# mrva, Lysosomal dipeptide transporter MFSD1 in Drosophila melanogaster [Q9VS47]

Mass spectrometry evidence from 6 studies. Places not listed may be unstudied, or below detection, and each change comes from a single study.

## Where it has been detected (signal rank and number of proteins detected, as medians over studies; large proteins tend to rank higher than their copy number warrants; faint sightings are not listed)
- whole body  #1300 of 4300 (2 studies, 320 to 2300)
- male accessory gland  #1000 of 1500 (1 study)
- testis  #2200 of 5700 (1 study)
- larva  #3200 of 5000 (1 study)
- prepupa  #4100 of 6900 (1 study)

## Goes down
- P. entomophila infection (16 h) vs uninfected, in dissected guts of adult male Drosophila melanogaster: 1.9-fold (n=5)
- P. entomophila infection (16 h) vs uninfected, in dissected guts of adult female Drosophila melanogaster: 2.5-fold (n=5)